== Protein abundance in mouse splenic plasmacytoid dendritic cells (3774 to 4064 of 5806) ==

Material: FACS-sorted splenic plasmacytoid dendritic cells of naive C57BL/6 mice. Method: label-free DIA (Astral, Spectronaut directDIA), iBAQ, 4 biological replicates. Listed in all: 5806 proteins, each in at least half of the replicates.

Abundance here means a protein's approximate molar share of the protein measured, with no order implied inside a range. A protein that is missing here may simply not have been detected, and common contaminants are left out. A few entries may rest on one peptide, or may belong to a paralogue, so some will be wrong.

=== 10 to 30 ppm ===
Aagab (Alpha- and gamma-adaptin-binding protein p34); Abhd17a (Alpha/beta hydrolase domain-containing protein 17A); Acss2 (Acetyl-coenzyme A synthetase, cytoplasmic); Actr5 (Actin-related protein 5); Actr8 (Actin-related protein 8); Adissp (Adipose-secreted signaling protein); Aga (N(4)-(beta-N-acetylglucosaminyl)-L-asparaginase); Akt1s1 (Proline-rich AKT1 substrate 1); Ano6 (Anoctamin-6); Atp2b4 (Plasma membrane calcium-transporting ATPase 4); Atxn3 (Ataxin-3); Bckdha (2-oxoisovalerate dehydrogenase subunit alpha, mitochondrial); Bmp2k (BMP-2-inducible protein kinase); Brd9 (Bromodomain-containing protein 9); Brms1 (Breast cancer metastasis-suppressor 1 homolog); Bsdc1 (BSD domain-containing protein 1); C1galt1 (Glycoprotein-N-acetylgalactosamine 3-beta-galactosyltransferase 1); C3 (Complement C3); Capn5 (Calpain-5); Ccdc117 (Coiled-coil domain-containing protein 117); Ccdc137 (Coiled-coil domain-containing protein 137); Ccdc6 (Coiled-coil domain-containing protein 6); Cd1d1 (Antigen-presenting glycoprotein CD1d1); Cdc34 (Ubiquitin-conjugating enzyme E2 R1); Cdc42bpb (Serine/threonine-protein kinase MRCK beta); Cdk19 (Cyclin-dependent kinase 19); Cep63 (Centrosomal protein of 63 kDa).
Cfap418 (Cilia- and flagella-associated protein 418); Cln5 (Bis(monoacylglycero)phosphate synthase CLN5); Cmbl (Carboxymethylenebutenolidase homolog); Cmss1 (Protein CMSS1); Cnot11 (CCR4-NOT transcription complex subunit 11); Coa5 (Cytochrome c oxidase assembly factor 5); Cog2 (Conserved oligomeric Golgi complex subunit 2); Cog3 (Conserved oligomeric Golgi complex subunit 3); Coil (Coilin); Col6a1 (Collagen alpha-1(VI) chain); Coq5 (2-methoxy-6-polyprenyl-1,4-benzoquinol methylase, mitochondrial); Crtc3 (CREB-regulated transcription coactivator 3); Csnk1g3 (Casein kinase I isoform gamma-3); Cul4a (Cullin-4A); Dars2 (Aspartate--tRNA ligase, mitochondrial); Dcaf5 (DDB1- and CUL4-associated factor 5); Dctpp1 (dCTP pyrophosphatase 1); Ddx31 (ATP-dependent DNA helicase DDX31); Dhcr24 (Delta(24)-sterol reductase); Dhx58 (ATP-dependent RNA helicase DHX58); Dnajc1 (DnaJ homolog subfamily C member 1); Dnajc19 (Mitochondrial import inner membrane translocase subunit TIM14); Dnajc5 (DnaJ homolog subfamily C member 5); Dph5 (Diphthine methyl ester synthase); Dpp7 (Dipeptidyl peptidase 2); Ears2 (Nondiscriminating glutamyl-tRNA synthetase EARS2, mitochondrial); Eif4enif1 (Eukaryotic translation initiation factor 4E transporter).
Elmod2 (ELMO domain-containing protein 2); Elovl5 (Very long chain fatty acid elongase 5); Engase (Cytosolic endo-beta-N-acetylglucosaminidase); Fsaf1 (40S small subunit processome assembly factor 1); Fxr2 (RNA-binding protein FXR2); Gemin6 (Gem-associated protein 6); Gnb4 (Guanine nucleotide-binding protein subunit beta-4); Golga3 (Golgin subfamily A member 3); Gpn1 (GPN-loop GTPase 1); Gsta3 (Glutathione S-transferase A3); Gtf3c4 (General transcription factor 3C polypeptide 4); Heatr3 (HEAT repeat-containing protein 3); Hmgcs2 (Hydroxymethylglutaryl-CoA synthase, mitochondrial); Hps6 (BLOC-2 complex member HPS6); Hsd17b7 (3-keto-steroid reductase/17-beta-hydroxysteroid dehydrogenase 7); Ift22 (Intraflagellar transport protein 22 homolog); Ing1 (Inhibitor of growth protein 1); Ino80b (INO80 complex subunit B); Irf1 (Interferon regulatory factor 1); Itsn1 (Intersectin-1); Kat8 (Histone acetyltransferase KAT8); Kdm2a (Lysine-specific demethylase 2A); Klc2 (Kinesin light chain 2); Kmt5c (Histone-lysine N-methyltransferase KMT5C); Lgalsl (Galectin-related protein); Lpcat2 (Lysophosphatidylcholine acyltransferase 2); Lrrc25 (Leucine-rich repeat-containing protein 25).
Lrrk1 (Leucine-rich repeat serine/threonine-protein kinase 1); LRWD1 (Leucine-rich repeat and WD repeat-containing protein 1); Manba (Beta-mannosidase); Maz (Myc-associated zinc finger protein); Mcfd2 (Multiple coagulation factor deficiency protein 2 homolog); Mcl1 (Induced myeloid leukemia cell differentiation protein Mcl-1 homolog); Med15 (Mediator of RNA polymerase II transcription subunit 15); Med8 (Mediator of RNA polymerase II transcription subunit 8); Men1 (Menin); Mettl16 (RNA N(6)-adenosine-methyltransferase METTL16); Mindy2 (Ubiquitin carboxyl-terminal hydrolase MINDY-2); Mmgt1 (ER membrane protein complex subunit 5); Mob1a (MOB kinase activator 1A); Mon2 (Protein MON2 homolog); Mrpl23 (Large ribosomal subunit protein uL23m); Mrpl3 (Large ribosomal subunit protein uL3m); Mrps11 (Small ribosomal subunit protein uS11m); Mrps18a (Large ribosomal subunit protein mL66); Mrps24 (Small ribosomal subunit protein uS3m); Mtif2 (Translation initiation factor IF-2, mitochondrial); Mtor (Serine/threonine-protein kinase mTOR); Natd1 (Protein NATD1); Ncoa3 (Nuclear receptor coactivator 3); Nemp1 (Nuclear envelope integral membrane protein 1); Nfkbia (NF-kappa-B inhibitor alpha); Nfkbib (NF-kappa-B inhibitor beta); Nisch (Nischarin).
Nmd3 (60S ribosomal export protein NMD3); Nol11 (Nucleolar protein 11); Nsmce1 (Non-structural maintenance of chromosomes element 1 homolog); Nxn (Nucleoredoxin); Osbpl2 (Oxysterol-binding protein-related protein 2); Otud4 (OTU domain-containing protein 4); Palm (Paralemmin-1); Paqr5 (Membrane progestin receptor gamma); Pcyox1l (Prenylcysteine oxidase 1-like); Pdcd2 (Programmed cell death protein 2); Phf3 (B2PHD finger protein 3); Phkb (Phosphorylase b kinase regulatory subunit beta); Pi4ka (Phosphatidylinositol 4-kinase alpha); Plcb3 (1-phosphatidylinositol 4,5-bisphosphate phosphodiesterase beta-3); Pnkd (Probable thioesterase PNKD); Polr2m (DNA-directed RNA polymerase II subunit GRINL1A); Ppm1m (Protein phosphatase 1M); Praf2 (PRA1 family protein 2); Prkag2 (5'-AMP-activated protein kinase subunit gamma-2); Pxk (PX domain-containing protein kinase-like protein); Pzp (Pregnancy zone protein); Q3UE31 (Uncharacterized protein KIAA0930 homolog); Qtrt2 (Queuine tRNA-ribosyltransferase accessory subunit 2); Rab27b (Ras-related protein Rab-27B); Rars2 (Probable arginine--tRNA ligase, mitochondrial); Rbm33 (RNA-binding protein 33); Rfx1 (MHC class II regulatory factor RFX1).
Rhof (Rho-related GTP-binding protein RhoF); Riok1 (Serine/threonine-protein kinase RIO1); Rnd3 (Rho-related GTP-binding protein RhoE); Rnf220 (E3 ubiquitin-protein ligase Rnf220); Rpp40 (Ribonuclease P protein subunit p40); Rrm2b (Ribonucleoside-diphosphate reductase subunit M2 B); Rrp36 (Ribosomal RNA processing protein 36 homolog); Rsbn1l (D3Z0Round spermatid basic protein 1-like); Rsl24d1 (Probable ribosome biogenesis protein RLP24); Rtn4ip1 (NAD(P)H oxidoreductase RTN4IP1, mitochondrial); Rufy2 (RUN and FYVE domain-containing protein 2); Sec24a (Protein transport protein Sec24A); Senp7 (Sentrin-specific protease 7); Shtn1 (Shootin-1); Slc25a51 (Mitochondrial nicotinamide adenine dinucleotide transporter SLC25A51); Slc7a5 (Large neutral amino acids transporter small subunit 1); Slpi (Antileukoproteinase); Slu7 (Pre-mRNA-splicing factor SLU7); Smc6 (Structural maintenance of chromosomes protein 6); Smn1 (Survival motor neuron protein); Snx20 (Sorting nexin-20); Spta1 (Spectrin alpha chain, erythrocytic 1); Ssx2ip (Afadin- and alpha-actinin-binding protein); Stk11ip (Serine/threonine-protein kinase 11-interacting protein); Taf6l (TAF6-like RNA polymerase II p300/CBP-associated factor-associated factor 65 kDa subunit 6L); Tax1bp1 (Tax1-binding protein 1 homolog); Tax1bp3 (Tax1-binding protein 3).
Tbl1x (F-box-like/WD repeat-containing protein TBL1X); Tceanc2 (Transcription elongation factor A N-terminal and central domain-containing protein 2); Ten1 (CST complex subunit TEN1); Thnsl2 (Threonine synthase-like 2); Timm21 (Mitochondrial import inner membrane translocase subunit Tim21); Tmem106b (Transmembrane protein 106B); Tmem115 (Transmembrane protein 115); Tomm40l (Mitochondrial import receptor subunit TOM40B); Tor2a (Torsin-2A); Trim56 (E3 ubiquitin-protein ligase TRIM56); Trip13 (Pachytene checkpoint protein 2 homolog); Tubgcp3 (Gamma-tubulin complex component 3); Ugdh (UDP-glucose 6-dehydrogenase); Upf2 (Regulator of nonsense transcripts 2); Uqcc2 (Ubiquinol-cytochrome c reductase complex assembly factor 2); Utp4 (U3 small nucleolar RNA-associated protein 4 homolog); Uxt (Protein UXT); Vamp2 (Vesicle-associated membrane protein 2); Vav3 (Guanine nucleotide exchange factor VAV3); Vps13a (Intermembrane lipid transfer protein VPS13A); Wdr45b (WD repeat domain phosphoinositide-interacting protein 3); Wdr55 (WD repeat-containing protein 55); Wdr75 (WD repeat-containing protein 75); Wipi2 (WD repeat domain phosphoinositide-interacting protein 2); Wiz (Protein Wiz); Xaf1 (XIAP-associated factor 1); Xpo4 (Exportin-4).
Yeats4 (YEATS domain-containing protein 4); Yipf3 (Protein YIPF3); Zftraf1 (Zinc finger TRAF-type-containing protein 1); Zgpat (Zinc finger CCCH-type with G patch domain-containing protein); Zmynd8 (Q3U1Zinc finger, MYND-type containing 8); Znf787 (Zinc finger protein 787); Znf800 (Zinc finger protein 800); Znf830 (Zinc finger protein 830).

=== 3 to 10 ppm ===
Acad10 (Acyl-CoA dehydrogenase family member 10); Acp2 (Lysosomal acid phosphatase); Adap1 (E9ArfGAP with dual PH domains 1); Akr1b7 (Aldo-keto reductase family 1 member B7); Anapc1 (Anaphase-promoting complex subunit 1); Arl5a (ADP-ribosylation factor-like protein 5A); Armc6 (Armadillo repeat-containing protein 6); Atp11b (Phospholipid-transporting ATPase IF); Atxn2 (Ataxin-2); B4galt1 (Beta-1,4-galactosyltransferase 1); Bpnt2 (Golgi-resident adenosine 3',5'-bisphosphate 3'-phosphatase); Caap1 (Caspase activity and apoptosis inhibitor 1); Calcoco1 (Calcium-binding and coiled-coil domain-containing protein 1); Casc3 (Protein CASC3); Ccdc71l (E9Q4Coiled-coil domain containing 71 like).
Ccdc81 (Coiled-coil domain-containing protein 81); Cct6b (T-complex protein 1 subunit zeta-2); Clp1 (Polyribonucleotide 5'-hydroxyl-kinase Clp1); Clptm1l (Lipid scramblase CLPTM1L); Cttn (Src substrate cortactin); Cyb5r4 (Cytochrome b5 reductase 4); Ddx20 (Probable ATP-dependent RNA helicase DDX20); Ddx52 (Probable ATP-dependent RNA helicase DDX52); Dusp3 (Dual specificity protein phosphatase 3); Ehmt2 (Histone-lysine N-methyltransferase EHMT2); Eif4e2 (Eukaryotic translation initiation factor 4E type 2); Ercc2 (General transcription and DNA repair factor IIH helicase subunit XPD); Ercc4 (DNA repair endonuclease XPF); Erg28 (Ergosterol biosynthetic protein 28 homolog); Eri1 (3'-5' exoribonuclease 1).
Fads2 (Acyl-CoA 6-desaturase); Fbxo4 (F-box only protein 4); Fig4 (Polyphosphoinositide phosphatase); Heatr5b (HEAT repeat-containing protein 5B); Hltf (Helicase-like transcription factor); Hmgxb4 (Q80HMG box domain containing 4); Hpse (Heparanase); Ints14 (Integrator complex subunit 14); Ints15 (Integrator complex subunit 15); Ints8 (Integrator complex subunit 8); Itpk1 (Inositol-tetrakisphosphate 1-kinase); Jaml (Junctional adhesion molecule-like); Kdm1b (Lysine-specific histone demethylase 1B); Krt18 (Keratin, type I cytoskeletal 18); Krtcap2 (Dolichyl-diphosphooligosaccharide--protein glycosyltransferase subunit KCP2).
Lias (Lipoyl synthase, mitochondrial); Ly9 (T-lymphocyte surface antigen Ly-9); Mal2 (Protein MAL2); Marchf5 (E3 ubiquitin-protein ligase MARCHF5); Med17 (Mediator of RNA polymerase II transcription subunit 17); Med28 (Mediator of RNA polymerase II transcription subunit 28); Mon1b (Vacuolar fusion protein MON1 homolog B); Naa35 (N-alpha-acetyltransferase 35, NatC auxiliary subunit); Nanp (N-acylneuraminate-9-phosphatase); Nle1 (Notchless protein homolog 1); Nmnat1 (Nicotinamide/nicotinic acid mononucleotide adenylyltransferase 1); Nol6 (Nucleolar protein 6); Nr2c2 (Nuclear receptor subfamily 2 group C member 2); Nrbf2 (Nuclear receptor-binding factor 2); Ovca2 (Esterase OVCA2).
Oxa1l (Mitochondrial inner membrane protein OXA1L); Parg (Poly(ADP-ribose) glycohydrolase); Pdp1 ([Pyruvate dehydrogenase [acetyl-transferring]]-phosphatase 1, mitochondrial); Pogz (Pogo transposable element with ZNF domain); Prkce (Protein kinase C epsilon type); Prr14 (Proline-rich protein 14); Ptar1 (A0A494B9Protein prenyltransferase alpha subunit repeat containing 1); Ptcd2 (Pentatricopeptide repeat-containing protein 2, mitochondrial); Ptp4a3 (Protein tyrosine phosphatase type IVA 3); Qrsl1 (Glutamyl-tRNA(Gln) amidotransferase subunit A, mitochondrial); Rabggta (Geranylgeranyl transferase type-2 subunit alpha); Rabif (Guanine nucleotide exchange factor MSS4); Ranbp10 (Ran-binding protein 10); Rchy1 (RING finger and CHY zinc finger domain-containing protein 1); Relb (Transcription factor RelB).
Renbp (N-acylglucosamine 2-epimerase); Rgs19 (Regulator of G-protein signaling 19); Rnf126 (E3 ubiquitin-protein ligase RNF126); Sdr9c7 (Short-chain dehydrogenase/reductase family 9C member 7); Sh3bp4 (SH3 domain-binding protein 4); Stub1 (E3 ubiquitin-protein ligase CHIP); Tada1 (Transcriptional adapter 1); Tex10 (Testis-expressed protein 10); Timm22 (Mitochondrial import inner membrane translocase subunit Tim22); Tmem126a (Transmembrane protein 126A); Tmem230 (Transmembrane protein 230); Tmem97 (Sigma intracellular receptor 2); Tns1 (Tensin-1); Ube2e1 (Ubiquitin-conjugating enzyme E2 E1); Usp11 (Ubiquitin carboxyl-terminal hydrolase 11).
Utp6 (U3 small nucleolar RNA-associated protein 6 homolog); Wdr13 (WD repeat-containing protein 13); Zap70 (Tyrosine-protein kinase ZAP-70); Zfyve19 (Abscission/NoCut checkpoint regulator).